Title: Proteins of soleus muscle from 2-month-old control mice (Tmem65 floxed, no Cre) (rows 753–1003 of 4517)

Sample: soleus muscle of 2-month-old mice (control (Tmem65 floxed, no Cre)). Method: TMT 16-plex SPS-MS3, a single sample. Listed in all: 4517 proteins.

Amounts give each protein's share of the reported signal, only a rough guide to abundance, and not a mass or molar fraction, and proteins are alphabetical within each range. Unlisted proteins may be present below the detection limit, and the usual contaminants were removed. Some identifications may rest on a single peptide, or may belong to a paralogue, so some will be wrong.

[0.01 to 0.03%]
Aamdc; Abcb7; Abce1; Abcf2; Acsf2; Adh1; Adipoq; Aimp1; Akr7a2; Alpk3; Ank1; Apeh; Apip; Apobec2; Apoc1; Apoh; Aprt; Aqp1; Arl6ip5; Armt1; As3mt; Aspm; Asrgl1; Atp6v1a; Bcl2l13; Blvra; Bphl.
Cab39; Camk2b; Cand1; Cap1; Caprin1; Cbr1; Cbr4; Cdk16; Cfh; Ciapin1; Ckb; Cndp2; Col4a2; Col5a2; Copa; Copb2; Cops2; Cops3; Coq3; Coq6; Coq7; Cox5a; Cox6a2; Cp; Cpa3; Csrp1; Ctsb.
Cul2; Dag1; Dbt; Dctn1; Dhrs11; Dhx9; Dnaja3; Dock11; Dpp8; Dstn; Dtna; Dync1li1; Dync1li2; Dynll1; Dynll2; E0CYV9 (Uncharacterized protein C4orf54 homolog); Ehd1; Ehd4; Eif2a; Eif3e; Eif3l; Eif4b; Eif5; Eif5a; Epb41l2; Ephx1; Erp44.
Esd; F13a1; Fahd1; Fam136a; Fbp2; Flot2; Fus; Gda; Glod4; Gpd1l; Gpd2; Gps1; Gpx4; Gstm2; Gstm5; Hagh; Hdlbp; Hectd1; Hmga1; Hmgn2; Hmox2; Hnrnpa1; Hnrnpa3; Hnrnpd; Hnrnpul2; Hook3; Hp.
Hsd17b10; Hspa12b; Hspa2; Impa1; Iqgap1; Lman1; Lman2; Lpl; Lrp1; Lypla1; Lypla2; Macroh2a1; Map3k20; Mapk14; Mavs; Mcl1; Mcm8; Me3; Micos13; Mlycd; Mpc2; Mpi; Mrpl12; Mtatp6; Mtnd4; Mtx1; Mtx2.
Myh3; Myo1c; Nae1; Nap1l4; Nars1; Naxd; Ndufb3; Ndufb6; Nebl; Niban1; Nit2; Nono; Nqo1; Nudc; Osbp; Osbp2; Pabpc1; Pacsin2; Pcmt1; Pcnx2; Pdk4; Pdlim7; Pdp1; Pebp1; Pfdn2; Pfn1; Pfn2.
Pgk2; Pgp; Phka1; Phyhd1; Pias2; Plin1; Pmm2; Ppfia3; Ppif; Ppm1j; Prkaca; Prmt1; Pros1; Prune1; Psmb2; Psmb4; Psmb7; Psmc1; Psmd7; Ptges2; Ptgr2; Rab10; Rab14; Rab1a; Rcn2; Rhoa; Rpl14.
Rpl17; Rpl24; Rpl26; Rpl27a; Rpl34; Rpl35; Rpl36; Rpl36a; Rps18; Rps19; Rps20; Rps8; Rtn2; S100a6; Samhd1; Sars1; Sbds; Sccpdh; Scrn3; Sdhd; Sec31a; Septin2; Septin7; Serpina6; Set; Skp1; Slc27a1.
Slc38a5; Slirp; Snx3; Spart; Ssb; Ssbp1; Stom; Strap; Strn3; Stt3b; Sugt1; Sync; Tars1; Tars2; Tfrc; Tmem109; Tmod1; Tmx3; Tnnc1; Tnnc2; Trim40; Ube2l3; Ube2m; Ube2v1; Ubr4; Ubxn1; Ubxn8.
Uggt1; Uqcc2; Uqcrh; Usp9x; Vars1; Wfs1; Ybx3; Ywhab.